rfcS (Replication factor C small subunit) in Methanococcus maripaludis

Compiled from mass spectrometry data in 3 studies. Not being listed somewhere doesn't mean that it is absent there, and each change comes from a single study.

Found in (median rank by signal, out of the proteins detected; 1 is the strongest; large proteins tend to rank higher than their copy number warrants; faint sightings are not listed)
- cultured cells — #220 of 730 (3 studies, 180 to 360)
- cultured cells (Methanococcus maripaludis with Desulfovibrio vulgaris) — #1100 of 3000 (1 study)

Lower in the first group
- HR2 coculture sample 1000 vs ancestral coculture — syntrophic coculture of Methanococcus maripaludis and Desulfovibrio vulgaris — 1.6x (n=5)